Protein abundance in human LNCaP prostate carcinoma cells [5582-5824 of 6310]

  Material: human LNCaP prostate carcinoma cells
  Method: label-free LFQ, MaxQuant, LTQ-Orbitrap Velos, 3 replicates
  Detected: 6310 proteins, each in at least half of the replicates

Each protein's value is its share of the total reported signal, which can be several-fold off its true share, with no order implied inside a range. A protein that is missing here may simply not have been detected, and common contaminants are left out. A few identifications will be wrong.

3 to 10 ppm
gene,protein name
ABI2,Abl interactor 2
ADCK5,Uncharacterized aarF domain-containing protein kinase 5
ADO,2-aminoethanethiol dioxygenase
AGTPBP1,Cytosolic carboxypeptidase 1
ALKBH1,Nucleic acid dioxygenase ALKBH1
ALKBH4,Alpha-ketoglutarate-dependent dioxygenase alkB homolog 4
AMMECR1,Nuclear protein AMMECR1
AMPH,Amphiphysin
ANKRD50,Ankyrin repeat domain-containing protein 50
AP3M2,AP-3 complex subunit mu-2
AP4B1,AP-4 complex subunit beta-1
AP5M1,AP-5 complex subunit mu-1
ARHGAP21,Rho GTPase-activating protein 21
ARHGAP25,Rho GTPase-activating protein 25
ARHGEF10L,Rho guanine nucleotide exchange factor 10-like protein
ARHGEF11,Rho guanine nucleotide exchange factor 11
ASB6,Ankyrin repeat and SOCS box protein 6
ATRN,Attractin
AXL,Tyrosine-protein kinase receptor UFO
B4GALT7,"Beta-1,4-galactosyltransferase 7"
BCAS3,BCAS3 microtubule associated cell migration factor
BCL9L,B-cell CLL/lymphoma 9-like protein
BEND3,BEN domain-containing protein 3
BIN3,Bridging integrator 3
BRWD3,Bromodomain and WD repeat-containing protein 3
C19orf25,UPF0449 protein C19orf25
C2orf69,Mitochondrial protein C2orf69
C2orf76,UPF0538 protein C2orf76
CAMLG,Guided entry of tail-anchored proteins factor CAMLG
CASKIN2,Caskin-2
CASP2,Caspase-2
CASTOR2,Cytosolic arginine sensor for mTORC1 subunit 2
CCDC43,Coiled-coil domain-containing protein 43
CCDC59,Thyroid transcription factor 1-associated protein 26
CCDC85C,Coiled-coil domain-containing protein 85C
CCDC9B,Coiled-coil domain-containing protein 9B
CD82,CD82 antigen
CDCA8,Borealin
CDKAL1,Threonylcarbamoyladenosine tRNA methylthiotransferase
CENPU,Centromere protein U
CERS4,Ceramide synthase 4
CETN3,Centrin-3
CGNL1,Cingulin-like protein 1
CHEK1,Serine/threonine-protein kinase Chk1
CIAO2A,Cytosolic iron-sulfur assembly component 2A
CIP2A,Protein CIP2A
CMTR2,Cap-specific mRNA (nucleoside-2'-O-)-methyltransferase 2
COA4,"Cytochrome c oxidase assembly factor 4 homolog, mitochondrial"
COX15,Heme A synthase COX15
CPA4,Carboxypeptidase A4
CPNE2,Copine-2
CUTC,Copper homeostasis protein cutC homolog
CWC15,Spliceosome-associated protein CWC15 homolog
CYB5R4,Cytochrome b5 reductase 4
CYLD,Ubiquitin carboxyl-terminal hydrolase CYLD
CYP4V2,Cytochrome P450 4V2
CYRIA,CYFIP-related Rac1 interactor A
DAPK1,Death-associated protein kinase 1
DCTN5,Dynactin subunit 5
DCTN6,Dynactin subunit 6
DEPDC5,GATOR1 complex protein DEPDC5
DOCK11,Dedicator of cytokinesis protein 11
DPH2,2-(3-amino-3-carboxypropyl)histidine synthase subunit 2
DPY19L1,Protein C-mannosyl-transferase DPY19L1
ECT2,Protein ECT2
EDRF1,Erythroid differentiation-related factor 1
EGLN1,Egl nine homolog 1
EIF1B,Eukaryotic translation initiation factor 1b
EIF2AK3,Eukaryotic translation initiation factor 2-alpha kinase 3
EMC6,ER membrane protein complex subunit 6
EMC9,ER membrane protein complex subunit 9
EML1,Echinoderm microtubule-associated protein-like 1
ENTPD2,Ectonucleoside triphosphate diphosphohydrolase 2
EPG5,Ectopic P granules protein 5 homolog
EPS8,Epidermal growth factor receptor kinase substrate 8
EYA3,Protein phosphatase EYA3
FAM111B,Serine protease FAM111B
FAM241A,Uncharacterized protein FAM241A
FBXO6,F-box only protein 6
FHL3,Four and a half LIM domains protein 3
FKBP7,Peptidyl-prolyl cis-trans isomerase FKBP7
FLCN,Folliculin
FMNL2,Formin-like protein 2
FRA10AC1,Protein FRA10AC1
FRY,Protein furry homolog
GATC,"Glutamyl-tRNA(Gln) amidotransferase subunit C, mitochondrial"
GEMIN7,Gem-associated protein 7
GINS2,DNA replication complex GINS protein PSF2
GIPC2,PDZ domain-containing protein GIPC2
GMNN,Geminin
GNA12,Guanine nucleotide-binding protein subunit alpha-12
GNPTG,N-acetylglucosamine-1-phosphotransferase subunit gamma
GPC1,Glypican-1
GTPBP8,GTP-binding protein 8
HAUS2,HAUS augmin-like complex subunit 2
HAUS4,HAUS augmin-like complex subunit 4
HDAC7,Histone deacetylase 7
HELZ2,3'-5' exoribonuclease HELZ2
HPN,Serine protease hepsin
HSBP1,Heat shock factor-binding protein 1
IGF1R,Insulin-like growth factor 1 receptor
ING1,Inhibitor of growth protein 1
INO80,Chromatin-remodeling ATPase INO80
INPP5B,"Type II inositol 1,4,5-trisphosphate 5-phosphatase"
INPP5F,Phosphatidylinositide phosphatase SAC2
IP6K1,Inositol hexakisphosphate kinase 1
ITPRIP,"Inositol 1,4,5-trisphosphate receptor-interacting protein"
KANSL1,KAT8 regulatory NSL complex subunit 1
KDM1B,Lysine-specific histone demethylase 2
KIF20A,Kinesin-like protein KIF20A
KIF22,Kinesin-like protein KIF22
KRIT1,Krev interaction trapped protein 1
L3HYPDH,Trans-3-hydroxy-L-proline dehydratase
LATS1,Serine/threonine-protein kinase LATS1
LMCD1,LIM and cysteine-rich domains protein 1
LRRC26,Leucine-rich repeat-containing protein 26
MALT1,Mucosa-associated lymphoid tissue lymphoma translocation protein 1
MAP4K3,Mitogen-activated protein kinase kinase kinase kinase 3
MAP7D1,MAP7 domain-containing protein 1
MAU2,MAU2 chromatid cohesion factor homolog
MCRIP1,Mapk-regulated corepressor-interacting protein 1
MEA1,Male-enhanced antigen 1
MED22,Mediator of RNA polymerase II transcription subunit 22
MED28,Mediator of RNA polymerase II transcription subunit 28
METTL14,N(6)-adenosine-methyltransferase non-catalytic subunit METTL14
MICAL1,[F-actin]-monooxygenase MICAL1
MICAL2,[F-actin]-monooxygenase MICAL2
MICU1,"Calcium uptake protein 1, mitochondrial"
MINK1,Misshapen-like kinase 1
MPZL1,Myelin protein zero-like protein 1
MROH1,Maestro heat-like repeat-containing protein family member 1
MT-CO3,Cytochrome c oxidase subunit 3
MT2A,Metallothionein-2
MTCL1,Microtubule cross-linking factor 1
MTRR,Methionine synthase reductase
MVB12A,Multivesicular body subunit 12A
MYO19,Unconventional myosin-XIX
N4BP1,NEDD4-binding protein 1
NCAM1,Neural cell adhesion molecule 1
NDE1,Nuclear distribution protein nudE homolog 1
NDUFAF7,"Protein arginine methyltransferase NDUFAF7, mitochondrial"
NEBL,Nebulette
NEK6,Serine/threonine-protein kinase Nek6
NEURL4,Neuralized-like protein 4
NFATC2IP,NFATC2-interacting protein
NOCT,Nocturnin
NOM1,Nucleolar MIF4G domain-containing protein 1
NOTCH2,Neurogenic locus notch homolog protein 2
NSD3,Histone-lysine N-methyltransferase NSD3
NSL1,Kinetochore-associated protein NSL1 homolog
OPTN,Optineurin
ORC2,Origin recognition complex subunit 2
P4HTM,Transmembrane prolyl 4-hydroxylase
PAK1,Serine/threonine-protein kinase PAK 1
PARD3,Partitioning defective 3 homolog
PCNT,Pericentrin
PDCD2,Programmed cell death protein 2
PDCL,Phosducin-like protein
PHF12,PHD finger protein 12
PHLDB1,Pleckstrin homology-like domain family B member 1
PI4KB,Phosphatidylinositol 4-kinase beta
PLA2G15,Lysosomal phospholipase A and acyltransferase
PLEKHA1,Pleckstrin homology domain-containing family A member 1
PNKP,Bifunctional polynucleotide phosphatase/kinase
POLD3,DNA polymerase delta subunit 3
POLE3,DNA polymerase epsilon subunit 3
PRDM10,PR domain zinc finger protein 10
PRIM2,DNA primase large subunit
PRKD2,Serine/threonine-protein kinase D2
PSD3,PH and SEC7 domain-containing protein 3
PSME3IP1,PSME3-interacting protein
PTPN14,Tyrosine-protein phosphatase non-receptor type 14
QSER1,Glutamine and serine-rich protein 1
R3HCC1,R3H and coiled-coil domain-containing protein 1
R3HDM1,R3H domain-containing protein 1
RAB19,Ras-related protein Rab-19
RAB4B,Ras-related protein Rab-4B
RABGAP1L,Rab GTPase-activating protein 1-like
RANBP10,Ran-binding protein 10
RAPGEF2,Rap guanine nucleotide exchange factor 2
RASA2,Ras GTPase-activating protein 2
RBBP8NL,RBBP8 N-terminal-like protein
RETREG2,Reticulophagy regulator 2
RFX7,DNA-binding protein RFX7
RNASEL,2-5A-dependent ribonuclease
RNF139,E3 ubiquitin-protein ligase RNF139
RNF25,E3 ubiquitin-protein ligase RNF25
RSL24D1,Probable ribosome biogenesis protein RLP24
RXRA/RXRG,Retinoic acid receptor RXR-alpha
S100A14,Protein S100-A14
SDC2,Syndecan-2
SENP8,Sentrin-specific protease 8
SERGEF,Secretion-regulating guanine nucleotide exchange factor
SERPINE1,Plasminogen activator inhibitor 1
SFMBT1,Scm-like with four MBT domains protein 1
SH3BP5L,SH3 domain-binding protein 5-like
SH3D19,SH3 domain-containing protein 19
SH3KBP1,SH3 domain-containing kinase-binding protein 1
SH3PXD2B,SH3 and PX domain-containing protein 2B
SHCBP1,SHC SH2 domain-binding protein 1
SLC12A6,Solute carrier family 12 member 6
SLC43A2,Large neutral amino acids transporter small subunit 4
SLC9A6,Sodium/hydrogen exchanger 6
SNF8,Vacuolar-sorting protein SNF8
SNIP1,Smad nuclear-interacting protein 1
SNX24,Sorting nexin-24
SPAG7,Sperm-associated antigen 7
SPIN2A/SPIN2B,Spindlin-2A
SRGAP2,SLIT-ROBO Rho GTPase-activating protein 2
STEEP1,STING ER exit protein
STK10,Serine/threonine-protein kinase 10
STXBP5,Syntaxin-binding protein 5
SUPT20H,Transcription factor SPT20 homolog
SZT2,KICSTOR complex protein SZT2
TAF1A,TATA box-binding protein-associated factor RNA polymerase I subunit A
TAF5L,TAF5-like RNA polymerase II p300/CBP-associated factor-associated factor 65 kDa subunit 5L
TANGO6,Transport and Golgi organization protein 6 homolog
TCP11L1,T-complex protein 11-like protein 1
TDP2,Tyrosyl-DNA phosphodiesterase 2
TDRD7,Tudor domain-containing protein 7
TLE1,Transducin-like enhancer protein 1
TLN2,Talin-2
TMCC1,Transmembrane and coiled-coil domains protein 1
TMEM39A,Transmembrane protein 39A
TMEM50B,Transmembrane protein 50B
TMEM62,Transmembrane protein 62
TOMM40L,Mitochondrial import receptor subunit TOM40B
TOPBP1,DNA topoisomerase 2-binding protein 1
TRAFD1,TRAF-type zinc finger domain-containing protein 1
TRAPPC10,Trafficking protein particle complex subunit 10
TRAPPC5,Trafficking protein particle complex subunit 5
TRAPPC9,Trafficking protein particle complex subunit 9
TSSC4,U5 small nuclear ribonucleoprotein TSSC4
TTI1,TELO2-interacting protein 1 homolog
TUBE1,Tubulin epsilon chain
UBA52,Ubiquitin-ribosomal protein eL40 fusion protein
USP20,Ubiquitin carboxyl-terminal hydrolase 20
VLDLR,Very low-density lipoprotein receptor
WAC,WW domain-containing adapter protein with coiled-coil
WDR35,WD repeat-containing protein 35
WWC3,Protein WWC3
YIF1A,Protein YIF1A
YY2,Transcription factor YY2